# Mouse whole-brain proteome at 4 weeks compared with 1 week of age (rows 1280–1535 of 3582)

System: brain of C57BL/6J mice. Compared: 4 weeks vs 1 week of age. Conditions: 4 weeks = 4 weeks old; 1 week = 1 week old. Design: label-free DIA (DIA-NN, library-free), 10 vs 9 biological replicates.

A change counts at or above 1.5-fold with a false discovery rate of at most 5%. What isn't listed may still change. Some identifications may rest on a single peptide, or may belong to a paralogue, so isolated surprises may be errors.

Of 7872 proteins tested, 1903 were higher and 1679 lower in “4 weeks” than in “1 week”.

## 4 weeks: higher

| Gene name | Protein | Fold | Replicates agreeing |
| --- | --- | --- | --- |
| Stxbp3 | Syntaxin-binding protein 3 | 2.7x | 10/10 |
| Ndufa13 | NADH dehydrogenase [ubiquinone] 1 alpha subcomplex subunit 13 | 2.7x | 10/10 |
| C2cd2l | Phospholipid transfer protein C2CD2L | 2.7x | 10/10 |
| Cyc1 | Cytochrome c1, heme protein, mitochondrial | 2.7x | 10/10 |
| Atp2b3 | Calcium-transporting ATPase | 2.7x | 9/10 |
| Rell1 | RELT-like protein 1 | 2.7x | 5/5 |
| Ndufa10 | NADH dehydrogenase [ubiquinone] 1 alpha subcomplex subunit 10, mitochondrial | 2.7x | 10/10 |
| Dusp3 | Dual specificity protein phosphatase 3 | 2.7x | 10/10 |
| Ddhd2 | Triacylglycerol hydrolase DDHD2 | 2.7x | 10/10 |
| Luzp1 | Leucine zipper protein 1 | 2.7x | 10/10 |
| Slc20a1 | Sodium-dependent phosphate transporter 1 | 2.7x | 10/10 |
| Inpp5j | Phosphatidylinositol 4,5-bisphosphate 5-phosphatase A | 2.7x | 10/10 |
| Gpd2 | Glycerol-3-phosphate dehydrogenase, mitochondrial | 2.6x | 10/10 |
| Ttpal | Alpha-tocopherol transfer protein-like | 2.6x | 10/10 |
| Gskip | GSK3B-interacting protein | 2.6x | 10/10 |
| Cox6b1 | Cytochrome c oxidase subunit 6B1 | 2.6x | 10/10 |
| Chchd10 | Coiled-coil-helix-coiled-coil-helix domain-containing 10 | 2.6x | 10/10 |
| Ndufs8 | NADH dehydrogenase [ubiquinone] iron-sulfur protein 8, mitochondrial | 2.6x | 10/10 |
| Mlip | Muscular LMNA-interacting protein | 2.6x | 9/9 |
| Eeig1 | Early estrogen-induced gene 1 protein | 2.6x | 10/10 |
| Coro2b | Coronin-2B | 2.6x | 10/10 |
| Plec | Plectin | 2.6x | 10/10 |
| Ganc | Neutral alpha-glucosidase C | 2.6x | 10/10 |
| Tmem151a | Transmembrane protein 151A | 2.6x | 10/10 |
| Sipa1l1 | Signal-induced proliferation-associated 1-like protein 1 | 2.6x | 10/10 |
| Phka1 | Phosphorylase b kinase regulatory subunit alpha, skeletal muscle isoform | 2.6x | 10/10 |
| Glra1 | Glycine receptor subunit alpha-1 | 2.6x | 10/10 |
| Hlcs | Biotin--protein ligase | 2.6x | 5/5 |
| Sdsl | Serine dehydratase-like | 2.6x | 10/10 |
| Ndufa4 | Cytochrome c oxidase subunit NDUFA4 | 2.6x | 10/10 |
| Abca7 | ATP-binding cassette sub-family A member 7 | 2.6x | 10/10 |
| Cmc4 | Cx9C motif-containing protein 4 | 2.6x | 10/10 |
| Lrrc57 | Leucine-rich repeat-containing protein 57 | 2.6x | 10/10 |
| Ahcyl2 | Putative adenosylhomocysteinase 3 | 2.6x | 10/10 |
| Hdhd3 | Haloacid dehalogenase-like hydrolase domain-containing protein 3 | 2.6x | 10/10 |
| Dgkz | Diacylglycerol kinase zeta | 2.6x | 10/10 |
| Adcy5 | Adenylate cyclase type 5 | 2.6x | 10/10 |
| Gnal | Guanine nucleotide-binding protein G(olf) subunit alpha | 2.6x | 10/10 |
| Pgam1 | Phosphoglycerate mutase 1 | 2.6x | 10/10 |
| Ndrg2 | Protein NDRG2 | 2.6x | 10/10 |
| Dlst | Dihydrolipoyllysine-residue succinyltransferase component of 2-oxoglutarate dehydrogenase complex, mitochondrial | 2.6x | 10/10 |
| Ndufv3 | NADH dehydrogenase [ubiquinone] flavoprotein 3, mitochondrial | 2.6x | 10/10 |
| Ndufa11 | NADH dehydrogenase [ubiquinone] 1 alpha subcomplex subunit 11 | 2.6x | 10/10 |
| Krt5 | Keratin, type II cytoskeletal 5 | 2.6x | 10/10 |
| Calb2 | Calretinin | 2.6x | 10/10 |
| Cdip1 | Cell death-inducing p53-target protein 1 | 2.6x | 10/10 |
| Mki67 | Proliferation marker protein Ki-67 | 2.6x | 8/8 |
| Arfgap1 | ADP-ribosylation factor GTPase-activating protein 1 | 2.6x | 10/10 |
| Snta1 | Alpha-1-syntrophin | 2.6x | 10/10 |
| Alox8 | Polyunsaturated fatty acid lipoxygenase ALOX8 | 2.6x | 8/8 |
| Gnb5 | Guanine nucleotide-binding protein subunit beta-5 | 2.6x | 10/10 |
| Rasgrf1 | Ras-specific guanine nucleotide-releasing factor 1 | 2.6x | 10/10 |
| Ndufb10 | NADH dehydrogenase [ubiquinone] 1 beta subcomplex subunit 10 | 2.6x | 10/10 |
| Ndufs2 | NADH dehydrogenase [ubiquinone] iron-sulfur protein 2, mitochondrial | 2.6x | 10/10 |
| Sh3bp1 | SH3 domain-binding protein 1 | 2.6x | 9/9 |
| Mast3 | Microtubule-associated serine/threonine-protein kinase 3 | 2.6x | 10/10 |
| Anxa5 | Annexin A5 | 2.6x | 10/10 |
| Lmod1 | Leiomodin-1 | 2.6x | 6/6 |
| Atp5me | ATP synthase F(0) complex subunit e, mitochondrial | 2.6x | 10/10 |
| Ndufs3 | NADH dehydrogenase [ubiquinone] iron-sulfur protein 3, mitochondrial | 2.6x | 10/10 |
| Cpxcr1 | CPX chromosomal region candidate gene 1 protein homolog | 2.6x | 9/10 |
| Ndufa5 | NADH dehydrogenase [ubiquinone] 1 alpha subcomplex subunit 5 | 2.6x | 10/10 |
| Vdac2 | Non-selective voltage-gated ion channel VDAC2 | 2.6x | 10/10 |
| Synj1 | Synaptojanin-1 | 2.5x | 10/10 |
| Hdhd5 | Haloacid dehalogenase-like hydrolase domain-containing 5 | 2.5x | 10/10 |
| Uqcrc2 | Cytochrome b-c1 complex subunit 2, mitochondrial | 2.5x | 10/10 |
| Cdc42se1 | CDC42 small effector protein 1 | 2.5x | 10/10 |
| Mtco2 | Cytochrome c oxidase subunit 2 | 2.5x | 10/10 |
| Atp5mf | ATP synthase F(0) complex subunit f, mitochondrial | 2.5x | 10/10 |
| Mcee | Methylmalonyl-CoA epimerase, mitochondrial | 2.5x | 10/10 |
| Wasf3 | Actin-binding protein WASF3 | 2.5x | 10/10 |
| Vdac1 | Non-selective voltage-gated ion channel VDAC1 | 2.5x | 10/10 |
| Map4k2 | Mitogen-activated protein kinase kinase kinase kinase 2 | 2.5x | 10/10 |
| Scn8a | Sodium channel protein type 8 subunit alpha | 2.5x | 10/10 |
| Atp5mg | ATP synthase F(0) complex subunit g, mitochondrial | 2.5x | 10/10 |
| Uqcrfs1 | Cytochrome b-c1 complex subunit Rieske, mitochondrial | 2.5x | 10/10 |
| Smim12 | Small integral membrane protein 12 | 2.5x | 10/10 |
| Folh1 | Glutamate carboxypeptidase 2 | 2.5x | 10/10 |
| Ppargc1a | Peroxisome proliferator-activated receptor gamma coactivator 1-alpha | 2.5x | 10/10 |
| Cutc | Copper homeostasis protein cutC homolog | 2.5x | 10/10 |
| Acyp2 | Acylphosphatase-2 | 2.5x | 10/10 |
| Atp5f1b | ATP synthase F(1) complex catalytic subunit beta, mitochondrial | 2.5x | 10/10 |
| mt-Nd3 | NADH-ubiquinone oxidoreductase chain 3 | 2.5x | 10/10 |
| Atp6v1b2 | V-type proton ATPase subunit B, brain isoform | 2.5x | 10/10 |
| Arhgap26 | Rho GTPase-activating protein 26 | 2.5x | 10/10 |
| Slc6a1 | Sodium- and chloride-dependent GABA transporter 1 | 2.5x | 10/10 |
| Srrm4 | Serine/arginine repetitive matrix protein 4 | 2.5x | 10/10 |
| Ndufb4 | NADH dehydrogenase [ubiquinone] 1 beta subcomplex subunit 4 | 2.5x | 10/10 |
| Tagln | Transgelin | 2.5x | 10/10 |
| Atp6v1e1 | V-type proton ATPase subunit E 1 | 2.5x | 10/10 |
| Itm2c | Integral membrane protein 2C | 2.5x | 10/10 |
| Mettl7a1 | Methyltransferase-like 7A1 | 2.5x | 10/10 |
| Bcas3 | BCAS3 microtubule associated cell migration factor | 2.5x | 10/10 |
| Gng7 | Guanine nucleotide-binding protein G(I)/G(S)/G(O) subunit gamma-7 | 2.5x | 10/10 |
| Rapgef4 | Rap guanine nucleotide exchange factor 4 | 2.5x | 10/10 |
| Rasal2 | RAS protein activator-like 2 | 2.5x | 10/10 |
| Cyld | Ubiquitin carboxyl-terminal hydrolase CYLD | 2.5x | 10/10 |
| Ndufs7 | NADH dehydrogenase [ubiquinone] iron-sulfur protein 7, mitochondrial | 2.5x | 10/10 |
| Pgk1 | Phosphoglycerate kinase 1 | 2.5x | 10/10 |
| Inf2 | Inverted formin-2 | 2.5x | 10/10 |
| Actr3b | Actin-related protein 3B | 2.5x | 10/10 |
| Cadm3 | Cell adhesion molecule 3 | 2.5x | 10/10 |
| Scamp4 | Secretory carrier-associated membrane protein 4 | 2.5x | 10/10 |
| Fh | Fumarate hydratase, mitochondrial | 2.5x | 10/10 |
| Cryzl2 | Quinone oxidoreductase-like protein 2 | 2.5x | 10/10 |
| Ptgr2 | Prostaglandin reductase 2 | 2.5x | 10/10 |
| Camkk1 | Calcium/calmodulin-dependent protein kinase kinase 1 | 2.5x | 10/10 |
| Arhgef9 | Rho guanine nucleotide exchange factor 9 | 2.5x | 10/10 |
| Hspa12a | Heat shock 70 kDa protein 12A | 2.5x | 10/10 |
| Myadm | Myeloid-associated differentiation marker | 2.5x | 10/10 |
| Cox4i1 | Cytochrome c oxidase subunit 4 isoform 1, mitochondrial | 2.5x | 10/10 |
| Diras2 | GTP-binding protein Di-Ras2 | 2.5x | 10/10 |
| Iars2 | Isoleucine--tRNA ligase, mitochondrial | 2.5x | 10/10 |
| Hspa2 | Heat shock-related 70 kDa protein 2 | 2.5x | 10/10 |
| Shank2 | SH3 and multiple ankyrin repeat domains protein 2 | 2.5x | 10/10 |
| Frrs1l | DOMON domain-containing protein FRRS1L | 2.5x | 10/10 |
| Phlda3 | Pleckstrin homology-like domain family A member 3 | 2.5x | 9/9 |
| Q9D454 | Uncharacterized protein CXorf49 homolog | 2.5x | 5/5 |
| Eno1 | Alpha-enolase | 2.5x | 10/10 |
| Ank3 | Ankyrin-3 | 2.5x | 10/10 |
| Mpp3 | MAGUK p55 subfamily member 3 | 2.5x | 10/10 |
| Rasgrp1 | RAS guanyl-releasing protein 1 | 2.5x | 10/10 |
| Efr3a | Protein EFR3 homolog A | 2.5x | 10/10 |
| Coq5 | 2-methoxy-6-polyprenyl-1,4-benzoquinol methylase, mitochondrial | 2.5x | 10/10 |
| Qsox1 | Sulfhydryl oxidase 1 | 2.5x | 6/7 |
| Atp5f1c | ATP synthase F(1) complex subunit gamma, mitochondrial | 2.5x | 10/10 |
| Atp5f1d | ATP synthase F(1) complex subunit delta, mitochondrial | 2.5x | 10/10 |
| Kcnj3 | G protein-activated inward rectifier potassium channel 1 | 2.5x | 10/10 |

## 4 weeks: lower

| Gene name | Name | Fold | Replicates agreeing |
| --- | --- | --- | --- |
| Ahdc1 | Transcription factor Gibbin | 2x | 10/10 |
| Exosc2 | Exosome complex component RRP4 | 2x | 10/10 |
| Ydjc | Carbohydrate deacetylase | 2x | 7/7 |
| Aldh1l2 | Mitochondrial 10-formyltetrahydrofolate dehydrogenase | 2x | 10/10 |
| Tmtc3 | Protein O-mannosyl-transferase TMTC3 | 2x | 10/10 |
| Tmem35a | Novel acetylcholine receptor chaperone | 2x | 10/10 |
| Papola | Poly(A) polymerase alpha | 2x | 9/9 |
| Otud4 | OTU domain-containing protein 4 | 2x | 10/10 |
| Setdb1 | Histone-lysine N-methyltransferase SETDB1 | 2x | 10/10 |
| Sarm1 | NAD(+) hydrolase SARM1 | 2x | 10/10 |
| Ndst1 | Bifunctional heparan sulfate N-deacetylase/N-sulfotransferase 1 | 2x | 2/2 |
| Acat2 | Acetyl-CoA acetyltransferase, cytosolic | 2x | 10/10 |
| Gtf2a1 | Transcription initiation factor IIA subunit 1 | 2x | 9/10 |
| Tnrc6a | Trinucleotide repeat-containing gene 6A protein | 2x | 4/4 |
| S100a11 | Protein S100-A11 | 2x | 10/10 |
| Reck | Reversion-inducing cysteine-rich protein with Kazal motifs | 2x | 9/9 |
| Stom | Stomatin | 2x | 10/10 |
| Rps3 | Small ribosomal subunit protein uS3 | 2x | 10/10 |
| Rps24 | Small ribosomal subunit protein eS24 | 2x | 10/10 |
| Ciao2b | Cytosolic iron-sulfur assembly component 2B | 2x | 10/10 |
| Lonrf2 | LON peptidase N-terminal domain and ring finger 2 | 2x | 10/10 |
| Ube2e3 | Ubiquitin-conjugating enzyme E2 E3 | 2x | 10/10 |
| Khdrbs2 | KH domain-containing, RNA-binding, signal transduction-associated protein 2 | 2x | 10/10 |
| Ppib | Peptidyl-prolyl cis-trans isomerase B | 2x | 10/10 |
| Nab1 | NGFI-A-binding protein 1 | 2x | 6/6 |
| Lzic | Protein LZIC | 2x | 10/10 |
| Rpl36a | Large ribosomal subunit protein eL42 | 2x | 10/10 |
| Exosc9 | Exosome complex component RRP45 | 2x | 10/10 |
| Fasn | Fatty acid synthase | 2x | 10/10 |
| Cfap410 | Cilia- and flagella-associated protein 410 | 2x | 8/8 |
| Cuedc1 | CUE domain-containing protein 1 | 2x | 5/5 |
| Zpr1 | Zinc finger protein ZPR1 | 2x | 10/10 |
| Gkap1 | G kinase-anchoring protein 1 | 2x | 4/4 |
| Ang4 | Angiogenin-4 | 2x | 7/7 |
| Phf14 | PHD finger protein 14 | 2x | 10/10 |
| Fn1 | Fibronectin | 2x | 8/8 |
| Gatm | Glycine amidinotransferase, mitochondrial | 2x | 10/10 |
| Pygo2 | Pygopus 2 | 2x | 7/7 |
| Ddx59 | Probable ATP-dependent RNA helicase DDX59 | 2x | 3/3 |
| Fer1l6 | Fer-1-like 6 (C. elegans) | 2x | 9/9 |
| Epc2 | Enhancer of polycomb homolog 2 | 2x | 2/2 |
| Anp32b | Acidic leucine-rich nuclear phosphoprotein 32 family member B | 2x | 10/10 |
| Itfg1 | T-cell immunomodulatory protein | 2x | 10/10 |
| Syncrip | Heterogeneous nuclear ribonucleoprotein Q | 2x | 10/10 |
| Klhl9 | Kelch-like protein 9 | 2x | 7/7 |
| Coil | Coilin | 2x | 10/10 |
| Apba1 | Amyloid-beta A4 precursor protein-binding family A member 1 | 1.9x | 10/10 |
| Dusp12 | Dual specificity protein phosphatase 12 | 1.9x | 2/2 |
| Rps20 | Small ribosomal subunit protein uS10 | 1.9x | 10/10 |
| Cpd | Carboxypeptidase D | 1.9x | 10/10 |
| Mre11 | Double-strand break repair protein MRE11 | 1.9x | 7/7 |
| Fkbp3 | Peptidyl-prolyl cis-trans isomerase FKBP3 | 1.9x | 10/10 |
| Ovca2 | Esterase OVCA2 | 1.9x | 7/7 |
| Armc6 | Armadillo repeat-containing protein 6 | 1.9x | 10/10 |
| Set | Protein SET | 1.9x | 10/10 |
| Dhx16 | RNA helicase | 1.9x | 10/10 |
| Robo2 | Roundabout homolog 2 | 1.9x | 10/10 |
| Pbrm1 | Protein polybromo-1 | 1.9x | 10/10 |
| Gabra3 | Gamma-aminobutyric acid receptor subunit alpha-3 | 1.9x | 10/10 |
| Satb2 | DNA-binding protein SATB2 | 1.9x | 7/7 |
| Tmem120a | Transmembrane protein 120A | 1.9x | 10/10 |
| B1ARW8 | Uncharacterized protein C1orf122 homolog | 1.9x | 4/4 |
| Rnft2 | RING finger and transmembrane domain-containing protein 2 | 1.9x | 9/9 |
| Spen | Msx2-interacting protein | 1.9x | 10/10 |
| Rbbp7 | Histone-binding protein RBBP7 | 1.9x | 10/10 |
| Casp6 | Caspase-6 | 1.9x | 9/9 |
| Trip4 | Activating signal cointegrator 1 | 1.9x | 10/10 |
| Msl1 | Male-specific lethal 1 homolog | 1.9x | 7/7 |
| Dvl3 | Segment polarity protein dishevelled homolog DVL-3 | 1.9x | 10/10 |
| Rpl18 | Large ribosomal subunit protein eL18 | 1.9x | 10/10 |
| Afap1 | Actin filament-associated protein 1 | 1.9x | 6/7 |
| Rxra | Retinoic acid receptor RXR-alpha | 1.9x | 4/4 |
| Lrtm2 | Leucine-rich repeat and transmembrane domain-containing protein 2 | 1.9x | 10/10 |
| Fbxo9 | F-box only protein 9 | 1.9x | 4/5 |
| Arnt2 | Aryl hydrocarbon receptor nuclear translocator 2 | 1.9x | 10/10 |
| Camlg | Guided entry of tail-anchored proteins factor CAMLG | 1.9x | 10/10 |
| Arid2 | AT-rich interactive domain-containing protein 2 | 1.9x | 10/10 |
| Ftsj1 | tRNA (cytidine(32)/guanosine(34)-2'-O)-methyltransferase | 1.9x | 8/8 |
| Edc4 | Enhancer of mRNA-decapping protein 4 | 1.9x | 10/10 |
| Anapc1 | Anaphase-promoting complex subunit 1 | 1.9x | 10/10 |
| Nfyc | Nuclear transcription factor Y subunit gamma | 1.9x | 3/3 |
| Gpkow | G-patch domain and KOW motifs-containing protein | 1.9x | 8/10 |
| Reln | Reelin | 1.9x | 10/10 |
| Rps26 | Small ribosomal subunit protein eS26 | 1.9x | 10/10 |
| Phf23 | PHD finger protein 23 | 1.9x | 2/2 |
| Hm13 | Signal peptide peptidase | 1.9x | 10/10 |
| Ncoa5 | Nuclear receptor coactivator 5 | 1.9x | 10/10 |
| Gfpt1 | Glutamine--fructose-6-phosphate aminotransferase [isomerizing] 1 | 1.9x | 10/10 |
| Copg1 | Coatomer subunit gamma-1 | 1.9x | 10/10 |
| Mthfd2l | Bifunctional methylenetetrahydrofolate dehydrogenase/cyclohydrolase 2, mitochondrial | 1.9x | 2/2 |
| Fam171a2 | Protein FAM171A2 | 1.9x | 10/10 |
| Znf346 | Zinc finger protein 346 | 1.9x | 9/10 |
| Rpl27a | Large ribosomal subunit protein uL15 | 1.9x | 10/10 |
| Gap43 | Neuromodulin | 1.9x | 10/10 |
| Akap12 | A-kinase anchor protein 12 | 1.9x | 10/10 |
| Anapc5 | Anaphase-promoting complex subunit 5 | 1.9x | 10/10 |
| B4galnt1 | Beta-1,4 N-acetylgalactosaminyltransferase 1 | 1.9x | 6/6 |
| Trafd1 | TRAF-type zinc finger domain-containing protein 1 | 1.9x | 10/10 |
| Etf1 | Eukaryotic peptide chain release factor subunit 1 | 1.9x | 10/10 |
| Pa2g4 | Proliferation-associated protein 2G4 | 1.9x | 10/10 |
| Shoc2 | Leucine-rich repeat protein SHOC-2 | 1.9x | 10/10 |
| Naa38 | N-alpha-acetyltransferase 38, NatC auxiliary subunit | 1.9x | 10/10 |
| Cstf1 | Cleavage stimulation factor subunit 1 | 1.9x | 10/10 |
| Mapre1 | Microtubule-associated protein RP/EB family member 1 | 1.9x | 10/10 |
| Stk25 | Serine/threonine-protein kinase 25 | 1.9x | 10/10 |
| Gan | Gigaxonin | 1.9x | 8/9 |
| Extl3 | Exostosin-like 3 | 1.9x | 7/7 |
| Akap1 | A-kinase anchor protein 1, mitochondrial | 1.9x | 10/10 |
| Txndc16 | Thioredoxin domain-containing protein 16 | 1.9x | 9/9 |
| Dock7 | Dedicator of cytokinesis protein 7 | 1.9x | 10/10 |
| Yif1a | Protein YIF1A | 1.9x | 4/5 |
| Akap8 | A-kinase anchor protein 8 | 1.9x | 10/10 |
| Tmem165 | Putative divalent cation/proton antiporter TMEM165 | 1.9x | 8/8 |
| Eml4 | Echinoderm microtubule-associated protein-like 4 | 1.9x | 10/10 |
| Bpnt2 | Golgi-resident adenosine 3',5'-bisphosphate 3'-phosphatase | 1.9x | 10/10 |
| Psmg1 | Proteasome assembly chaperone 1 | 1.9x | 10/10 |
| Rbbp4 | Histone-binding protein RBBP4 | 1.9x | 10/10 |
| Crmp1 | Dihydropyrimidinase-related protein 1 | 1.9x | 10/10 |
| Sipa1 | Signal-induced proliferation-associated protein 1 | 1.9x | 7/8 |
| Nop16 | Nucleolar protein 16 | 1.9x | 10/10 |
| Bace1 | Beta-secretase 1 | 1.9x | 10/10 |
| Rpl3 | Large ribosomal subunit protein uL3 | 1.9x | 10/10 |
| Mvk | Mevalonate kinase | 1.9x | 10/10 |
| Rpp30 | Ribonuclease P protein subunit p30 | 1.9x | 9/9 |
| Slc31a1 | High affinity copper uptake protein 1 | 1.9x | 9/10 |
| Rem2 | GTP-binding protein REM 2 | 1.9x | 10/10 |
| Tbl3 | Transducin beta-like protein 3 | 1.9x | 9/9 |
| Tgm3 | Protein-glutamine gamma-glutamyltransferase E | 1.9x | 5/5 |